## GNA11, Guanine nucleotide-binding protein subunit alpha-11 in Homo sapiens (entries 1 to 298 of 895)

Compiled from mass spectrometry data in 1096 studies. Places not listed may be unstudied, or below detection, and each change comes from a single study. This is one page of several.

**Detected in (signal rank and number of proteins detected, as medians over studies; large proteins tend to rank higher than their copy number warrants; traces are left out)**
• intestinal organoid monolayers (Homo sapiens with microbial community)  no. 260 of 6300 (1 study)
• HFE145 cells  no. 160 of 2400 (1 study)
• right atrial appendage  no. 310 of 3900 (1 study)
• temporal artery  no. 330 of 4200 (1 study)
• jejunal mucosa  no. 420 of 6400 (1 study)
• bile duct  no. 430 of 4600 (1 study)
• thoracic aorta  no. 560 of 6800 (1 study)
• craniopharyngioma  no. 410 of 3600 (1 study)
• occipital artery  no. 450 of 4200 (1 study)
• 3D intestinal model  no. 240 of 1100 (1 study)
• cerebellum  no. 450 of 3700 (5 studies, 260 to 930)
• SNU-387 cells  no. 590 of 6300 (2 studies, 160 to 1000)
• jejunal enterocytes  no. 590 of 6200 (1 study)
• iPSC-derived endothelial cells  no. 620 of 6700 (1 study)
• iPSC-derived astrocytes  no. 630 of 6800 (3 studies, 560 to 2000)
• Tig120 fibroblasts  no. 450 of 3500 (1 study)
• NCI-H660 cells  no. 760 of 9500 (1 study)
• LX-2 cells  no. 680 of 7300 (2 studies, 460 to 900)
• nasal mucosa  no. 520 of 4000 (1 study)
• ileum  no. 500 of 3500 (1 study)
• BE(2)-C cells  no. 720 of 7400 (1 study)
• proximal tubular epithelial cells  no. 670 of 6400 (1 study)
• glomeruli  no. 540 of 4000 (2 studies)
• ARPE-19 cells  no. 700 of 6600 (2 studies, 610 to 790)
• colon goblet cells  no. 720 of 6800 (1 study)
• gingival fibroblasts (Homo sapiens with Human alphaherpesvirus 1)  no. 660 of 5200 (1 study)
• bone marrow mesenchymal stromal cells  no. 640 of 4800 (2 studies, 420 to 850)
• temporal cortex  no. 650 of 4800 (2 studies, 500 to 790)
• intestinal epithelial cell monolayers  no. 690 of 5500 (1 study)
• adipose-derived stem cells  no. 520 of 3100 (1 study)
• 3D intestinal model (Homo sapiens with Entamoeba histolytica)  no. 340 of 1200 (1 study)
• MFM223 and MDA-MB-231 cells  no. 800 of 6900 (1 study)
• TT cells  no. 870 of 8100 (1 study)
• BJ fibroblasts  no. 480 of 2500 (1 study)
• synovial fibroblasts  no. 750 of 6000 (1 study)
• medulloblastoma tumor  no. 890 of 8300 (1 study)
• substantia nigra  no. 560 of 3200 (4 studies, 390 to 1100)
• cardiac endothelial cells  no. 930 of 8400 (1 study)
• endothelial colony forming cells  no. 930 of 8300 (1 study)
• occipital cortex  no. 630 of 3800 (1 study)
• SW1463 cells  no. 980 of 8600 (1 study)
• aortic valve  no. 660 of 3800 (1 study)
• hepatic stellate cells  no. 850 of 6400 (1 study)
• MRC-5 cells (Homo sapiens with Simian adenovirus Y25 with Severe acute respiratory syndrome coronavirus 2)  no. 860 of 5900 (1 study)
• terminal ileum  no. 440 of 1500 (1 study)
• blood outgrowth endothelial cells  no. 1000 of 8300 (1 study)
• liver sinusoidal endothelial cells  no. 930 of 6800 (1 study)
• adrenal gland  no. 900 of 6300 (3 studies, 750 to 1500)
• N/TERT-1 keratinocytes  no. 970 of 6900 (1 study)
• COR-L24 cells  no. 1100 of 8500 (1 study)
• small intestine epithelium  no. 360 of 890 (1 study)
• ovary  no. 720 of 3600 (2 studies, 370 to 1100)
• iPSC-derived midbrain dopaminergic neurons  no. 990 of 6800 (2 studies, 760 to 1200)
• infrarenal aorta  no. 580 of 2300 (1 study)
• fibroblasts  no. 910 of 5700 (6 studies, 560 to 2600)
• iris  no. 640 of 2800 (1 study)
• HUVEC  no. 960 of 6300 (6 studies, 490 to 2300)
• liver endothelial cells  no. 1100 of 8400 (1 study)
• skeletal muscle myotubes  no. 720 of 3400 (2 studies, 670 to 760)
• H441 cells  no. 1100 of 7600 (3 studies, 1000 to 1200)
• bone marrow stromal cells  no. 660 of 2800 (2 studies, 610 to 710)
• entorhinal cortex  no. 870 of 4800 (1 study)
• meningioma  no. 580 of 2100 (1 study)
• lung endothelial cells  no. 1200 of 8500 (1 study)
• OECM-1 cells  no. 1000 of 6700 (1 study)
• T24 cells  no. 1000 of 6400 (2 studies, 760 to 1300)
• parietal cortex  no. 780 of 3700 (1 study)
• Ewing sarcoma cells  no. 1100 of 7300 (1 study)
• HSMM-C3 cells  no. 820 of 4100 (1 study)
• brain endothelial cells  no. 1200 of 8500 (1 study)
• enteroids  no. 1000 of 6300 (1 study)
• cultured adipocytes  no. 1000 of 6000 (1 study)
• amnion  no. 600 of 2100 (1 study)
• subcutaneous adipose tissue  no. 820 of 3900 (3 studies, 770 to 1500)
• nasal epithelium ALI culture  no. 850 of 4300 (1 study)
• seminal vesicle  no. 560 of 1800 (1 study)
• paraganglioma  no. 770 of 3500 (1 study)
• bladder cancer cell lines  no. 920 of 4900 (1 study)
• BT-549 cells  no. 1100 of 7000 (3 studies, 1100 to 1600)
• HMC3 cells  no. 1200 of 8100 (2 studies, 440 to 1900)
• CA1 region of hippocampus  no. 960 of 5300 (1 study)
• prefrontal cortex  no. 930 of 4900 (2 studies, 720 to 1100)
• muscle-tendon tissue  no. 730 of 3000 (1 study)
• intrahepatic cholangiocarcinoma cell lines  no. 690 of 2700 (1 study)
• kidney endothelial cells  no. 1200 of 8500 (1 study)
• heart  no. 870 of 4200 (3 studies, 830 to 1300)
• adipocytes  no. 830 of 3700 (2 studies, 450 to 1200)
• SK-N-BE(2) cells  no. 1000 of 5600 (1 study)
• kidney tubules  no. 960 of 5000 (1 study)
• brainstem  no. 870 of 4000 (1 study)
• SK-N-BE(2) cells (Homo sapiens with Human alphaherpesvirus 3)  no. 1000 of 5600 (1 study)
• NCI-H292 cells  no. 1100 of 6000 (1 study)
• cardiac fibroblasts  no. 790 of 3200 (2 studies, 440 to 1100)
• medulloblastoma  no. 1200 of 7700 (2 studies, 860 to 1600)
• KGN cells  no. 890 of 4100 (3 studies, 860 to 1400)
• trigeminal ganglion  no. 670 of 2300 (1 study)
• MRC-5 cells  no. 830 of 3500 (3 studies, 810 to 1600)
• placental villi (Homo sapiens with Zika virus)  no. 790 of 3200 (1 study)
• high-grade glioma  no. 960 of 4600 (1 study)
• hTERT-BJ-5ta fibroblasts  no. 680 of 2300 (1 study)
• Purkinje cells  no. 830 of 3400 (1 study)
• brain  no. 960 of 4500 (4 studies, 760 to 1000)
• nasal epithelium ALI culture (Homo sapiens with Severe acute respiratory syndrome coronavirus 2)  no. 950 of 4300 (1 study)
• perirhinal cortex  no. 1000 of 4900 (1 study)
• glioma stem cells  no. 1200 of 7000 (3 studies, 890 to 2600)
• osteoblasts  no. 1200 of 7100 (1 study)
• rectal cancer  no. 920 of 4000 (1 study)
• iPSC-derived cortical neurons  no. 1100 of 5500 (2 studies, 780 to 1400)
• IMR-90 cells  no. 1300 of 7500 (1 study)
• lentoid bodies  no. 1400 of 8700 (1 study)
• differentiated neural progenitor cells  no. 1100 of 5900 (1 study)
• WaGa cells (Homo sapiens with Merkel cell polyomavirus)  no. 960 of 4200 (1 study)
• GAMG cells  no. 1200 of 7000 (2 studies, 1000 to 1500)
• SaOS-2 cells  no. 1100 of 5400 (2 studies, 490 to 1700)
• EA.hy926 cells  no. 1300 of 7900 (2 studies, 1100 to 1600)
• feces  no. 370 of 610 (1 study)
• jejunal enteroids  no. 1200 of 6700 (1 study)
• olfactory bulb  no. 830 of 3000 (2 studies, 570 to 1100)
• femoral artery  no. 920 of 3600 (1 study)
• umbilical artery  no. 340 of 500 (1 study)
• heart left ventricle  no. 1100 of 5500 (3 studies, 750 to 2300)
• hCMEC/D3 cells  no. 1100 of 5500 (2 studies, 1000 to 1200)
• ileal surface epithelium  no. 500 of 1100 (1 study)
• valve interstitial cells  no. 1300 of 7600 (1 study)
• NUGC-4 cells  no. 740 of 2300 (1 study)
• temporal lobe  no. 950 of 3800 (1 study)
• A549 cells (Homo sapiens with Human adenovirus C serotype 5)  no. 1200 of 5600 (1 study)
• dermal fibroblasts  no. 1100 of 5300 (10 studies, middle half 900 to 1300)
• olfactory neuroepithelial cells  no. 850 of 2900 (1 study)
• dermal microvascular endothelial cells  no. 1300 of 6700 (2 studies, 1200 to 1300)
• U251 cells  no. 1200 of 5400 (3 studies, 1000 to 1900)
• dermal lymphatic endothelial cells  no. 1100 of 4600 (1 study)
• brain microvascular endothelial cells  no. 1100 of 4900 (5 studies, 980 to 1300)
• placental villi  no. 900 of 3200 (1 study)
• gingival epithelial cells  no. 530 of 1100 (1 study)
• glioblastoma cells  no. 1300 of 6800 (4 studies, 600 to 3000)
• AC16 cells  no. 1300 of 6500 (2 studies, 1200 to 1300)
• MDA-MB-231-LM2 cells  no. 1200 of 5600 (1 study)
• hippocampal graft (Homo sapiens with Mus musculus)  no. 1400 of 7600 (1 study)
• mitral valve  no. 870 of 3000 (1 study)
• endothelial cells  no. 1100 of 4300 (1 study)
• carotid atherosclerotic plaque  no. 890 of 3000 (2 studies, 770 to 1000)
• prostate tumor orthograft (Homo sapiens with Mus musculus)  no. 880 of 3000 (1 study)
• organotypic epidermis  no. 1300 of 6700 (1 study)
• colon  no. 1100 of 4300 (8 studies, middle half 940 to 1600)
• HFF-1 cells (Homo sapiens with Human betaherpesvirus 5)  no. 1200 of 5100 (1 study)
• WI-38 cells  no. 820 of 2500 (1 study)
• white matter  no. 840 of 2600 (5 studies, 410 to 1100)
• breast  no. 780 of 2300 (6 studies, 380 to 1200)
• DU145 cells  no. 1300 of 6200 (2 studies, 1100 to 1500)
• pancreatic islets  no. 1300 of 5800 (2 studies, 1200 to 1300)
• T-REx-293 cells  no. 1400 of 7100 (2 studies, 1100 to 1700)
• umbilical vein endothelial cells  no. 1200 of 5600 (4 studies, 720 to 1500)
• RH36 cells  no. 1100 of 4300 (1 study)
• Mast97 cells  no. 1600 of 8700 (1 study)
• KM12SM cells  no. 1400 of 6700 (1 study)
• U-87 MG cells  no. 1200 of 5200 (4 studies, 270 to 2100)
• BJ-5ta cells  no. 1400 of 6400 (1 study)
• PNT1A cells  no. 1200 of 5300 (1 study)
• KCNR cells  no. 1600 of 8700 (1 study)
• frontal cortex  no. 1100 of 3900 (4 studies, 500 to 1600)
• KM12 cells  no. 1400 of 6700 (1 study)
• LPS141 cells  no. 1400 of 6600 (1 study)
• SK-OV-3 cells  no. 1200 of 4800 (3 studies, 1100 to 1300)
• kidney tubular epithelial cells  no. 1700 of 9200 (1 study)
• skin fibroblasts  no. 1100 of 4100 (9 studies, middle half 820 to 1400)
• EGI-1 cells  no. 1300 of 5800 (1 study)
• thyroid gland  no. 1100 of 4100 (2 studies, 930 to 1300)
• colorectal adenoma  no. 1300 of 5200 (2 studies, 1200 to 1300)
• aortic endothelial cells  no. 1400 of 6100 (2 studies, 1100 to 1700)
• liver metastasis  no. 1500 of 7000 (1 study)
• HEK293A cells  no. 1200 of 4400 (1 study)
• articular chondrocytes  no. 1500 of 7200 (1 study)
• KM12C cells  no. 1400 of 6800 (1 study)
• NCI-H1975 cells  no. 1300 of 5500 (2 studies)
• DAOY cells  no. 1400 of 5900 (2 studies, 1300 to 1500)
• colon mucosa  no. 1100 of 3700 (4 studies, 900 to 1400)
• MKN45 cells  no. 880 of 2400 (1 study)
• MAST109 cells  no. 1700 of 8700 (1 study)
• OV231 cells  no. 1500 of 7200 (1 study)
• HFF-1 cells  no. 1200 of 4700 (4 studies, 970 to 1700)
• uterosacral ligament  no. 530 of 870 (1 study)
• BT-474 cells  no. 1600 of 7700 (2 studies, 1500 to 1600)
• SKOV3-IP1 cells  no. 1400 of 6300 (1 study)
• pancreatic stellate cells  no. 1200 of 4200 (1 study)
• left atrium  no. 1300 of 5300 (1 study)
• urinary bladder  no. 1200 of 4600 (1 study)
• prostate  no. 1200 of 4700 (2 studies, 1200 to 1300)
• myoblasts (Homo sapiens with Zika virus)  no. 1000 of 3300 (1 study)
• pheochromocytoma cells  no. 1100 of 3600 (1 study)
• bile  no. 830 of 2000 (2 studies, 730 to 920)
• NCI-H1568 cells  no. 1600 of 7200 (1 study)
• A549-hACE2 cells  no. 1500 of 6700 (1 study)
• sputum  no. 780 of 1800 (2 studies, 440 to 1100)
• iPSC-derived neurons  no. 1500 of 6900 (5 studies, 490 to 2500)
• interventricular septum  no. 1400 of 5400 (1 study)
• HFFF2 cells  no. 1500 of 6700 (1 study)
• placenta  no. 840 of 2000 (2 studies, 680 to 990)
• H1299 cells  no. 1600 of 7300 (3 studies, 1500 to 2500)
• SH-SY5Y cells  no. 1600 of 7500 (13 studies, middle half 1000 to 2400)
• PEO1 cells  no. 1500 of 6300 (1 study)
• internal thoracic artery endothelial cells  no. 1000 of 3000 (1 study)
• dental pulp stem cells  no. 1200 of 4400 (1 study)
• iPSC-derived astrocytes (Homo sapiens with JC polyomavirus)  no. 1600 of 7600 (1 study)
• meibomian gland carcinoma cells  no. 1200 of 3800 (1 study)
• Panc 10.05 cells  no. 1400 of 5500 (1 study)
• cerebellar cortex  no. 730 of 1500 (1 study)
• RD cells  no. 1700 of 7700 (2 studies, 1600 to 1700)
• MCF10A cells  no. 1500 of 6300 (7 studies, 840 to 1900)
• urine  no. 870 of 2100 (6 studies, 500 to 1700)
• epidermal keratinocytes  no. 1100 of 3400 (2 studies, 1100 to 1200)
• A549-hACE2 cells (Homo sapiens with Severe acute respiratory syndrome coronavirus 2)  no. 1600 of 6700 (1 study)
• placenta barrier model  no. 1600 of 7000 (1 study)
• fibroblastic foci  no. 990 of 2700 (1 study)
• WM239A cells  no. 1600 of 7200 (1 study)
• right ventricle myocardium  no. 980 of 2600 (1 study)
• premotor cortex  no. 1200 of 3700 (1 study)
• cultured cancer cells  no. 1800 of 8300 (1 study)
• olfactory mucosa  no. 1100 of 3300 (1 study)
• middle temporal gyrus  no. 1100 of 3200 (1 study)
• lung alveoli  no. 800 of 1700 (1 study)
• lung adenocarcinoma cells  no. 1600 of 7100 (2 studies, 1300 to 2000)
• colon submucosa/wall  no. 1100 of 3000 (1 study)
• astrocytes  no. 1200 of 4000 (3 studies, 810 to 1400)
• proximal colon  no. 780 of 1600 (1 study)
• iPSC-derived cardioids  no. 1300 of 4600 (1 study)
• endometrial organoids  no. 640 of 1100 (1 study)
• transplanted colon organoids  no. 1300 of 4700 (1 study)
• pancreatic β-like cell spheroids  no. 960 of 2400 (1 study)
• OE33 cells  no. 1500 of 5500 (1 study)
• anus  no. 1000 of 2600 (1 study)
• visceral adipose tissue  no. 960 of 2400 (2 studies, 750 to 1200)
• LGG275 astrocytoma cells  no. 1400 of 5300 (1 study)
• myoblasts  no. 1200 of 3400 (1 study)
• lung  no. 1200 of 3400 (9 studies, middle half 960 to 1900)
• 22Rv1 cells  no. 1500 of 6000 (5 studies, 1000 to 3200)
• HEK293 cells  no. 1600 of 6500 (40 studies, middle half 1300 to 2300)
• cerebral cortex  no. 1500 of 5500 (5 studies, 1200 to 2100)
• A375R cells  no. 1500 of 5600 (1 study)
• pancreas  no. 1400 of 4500 (5 studies, 1200 to 1600)
• cholangiocytes  no. 1700 of 7500 (1 study)
• glomerulus  no. 860 of 1900 (3 studies, 650 to 1300)
• pancreatic tumor  no. 1800 of 7600 (3 studies, 1000 to 3400)
• air-liquid interface bronchial epithelial cultures (Homo sapiens with Rhinovirus C)  no. 880 of 1900 (1 study)
• Merkel cell carcinoma xenograft tumor (Homo sapiens with Mus musculus)  no. 2100 of 11000 (1 study)
• HMEC-1 cells  no. 1200 of 3300 (1 study)
• RCC4 cells  no. 1600 of 6300 (1 study)
• retinal pigment epithelium  no. 1700 of 7100 (1 study)
• right atrium  no. 1500 of 5200 (2 studies, 1400 to 1600)
• distal colon  no. 810 of 1600 (1 study)
• left ventricle  no. 1500 of 5000 (5 studies, 990 to 2000)
• breast tumor  no. 1400 of 4400 (6 studies, 1100 to 1800)
• bronchoalveolar lavage fluid  no. 920 of 2000 (3 studies, 480 to 2600)
• MDA-MB-231 cells  no. 1400 of 4900 (29 studies, middle half 1300 to 1800)
• sensorimotor cortex  no. 1200 of 3200 (1 study)
• left ventricle myocardium  no. 1100 of 2700 (2 studies, 1000 to 1200)
• HBLAK cells  no. 1000 of 2400 (1 study)
• Huh7 cells  no. 1800 of 7200 (11 studies, middle half 1300 to 1900)
• blood neutrophils  no. 1400 of 4700 (2 studies, 1400 to 1500)
• OMM2.3 cells  no. 1200 of 3300 (1 study)
• cortical organoids  no. 1500 of 4900 (4 studies, 430 to 1700)
• choroid plexus organoids  no. 1700 of 6300 (1 study)
• DKFZ-BT66 cells  no. 1600 of 5700 (1 study)
• semen  no. 890 of 1800 (1 study)
• HaCaT cells  no. 1800 of 7100 (4 studies, 940 to 3400)
• exocrine pancreas  no. 1600 of 5800 (2 studies, 1400 to 1800)
• SUM159PT cells  no. 1600 of 5600 (4 studies, 1300 to 3600)
• SK-BR-3 cells  no. 1600 of 5600 (3 studies, 1500 to 3100)
• SU.86.86 cells  no. 1900 of 7900 (1 study)
• bone marrow mesenchymal progenitor cells  no. 1300 of 3500 (1 study)
• coronary artery endothelial cells  no. 1300 of 3900 (4 studies, 1100 to 2500)
• brown adipocytes  no. 1200 of 3100 (1 study)
• induced hepatocytes  no. 1600 of 5900 (1 study)
• cerebral organoids  no. 1700 of 6500 (6 studies, 1400 to 2500)
• induced neurons  no. 1600 of 5900 (5 studies, 880 to 3000)
• appendix  no. 960 of 2000 (1 study)
• astrocytes (Homo sapiens with Human immunodeficiency virus 1 with Severe acute respiratory syndrome coronavirus 2)  no. 1600 of 5600 (1 study)
• A673 cells  no. 1700 of 5900 (2 studies, 990 to 2300)
• lung microvascular endothelial cells  no. 1500 of 4600 (1 study)
• mammary gland  no. 660 of 950 (1 study)
• OVCAR-3 cells  no. 2000 of 8700 (2 studies, 1800 to 2200)
• trophectoderm-like cells  no. 2000 of 8600 (1 study)
• amygdala  no. 890 of 1700 (1 study)
• QBI-293 cells  no. 1800 of 7000 (1 study)
• hepatocyte-like cells  no. 1200 of 3300 (1 study)
• amniotic fluid cells  no. 910 of 1800 (3 studies, 360 to 1300)
• cancer-associated fibroblasts  no. 1800 of 6700 (2 studies, 1400 to 2200)
• bone marrow mesenchymal stem cells  no. 1600 of 5500 (2 studies, 1400 to 1900)
• kidney organoids  no. 1400 of 4200 (1 study)
• epidermis  no. 1100 of 2600 (1 study)
• skin organoid epidermis  no. 1900 of 7100 (1 study)
• MelJuSo cells  no. 1600 of 5000 (2 studies, 1400 to 1800)
• granulosa cells  no. 1500 of 4600 (3 studies, 770 to 1700)
• midbrain organoids  no. 1500 of 4400 (2 studies, 930 to 2000)
• Huh7 cells (Homo sapiens with Severe acute respiratory syndrome coronavirus 2)  no. 1900 of 7600 (1 study)
• PSN1 cells  no. 2100 of 8900 (1 study)
• brain organoids (Homo sapiens with Oropouche virus)  no. 1600 of 5200 (1 study)
• cardiac microtissue  no. 1300 of 3300 (1 study)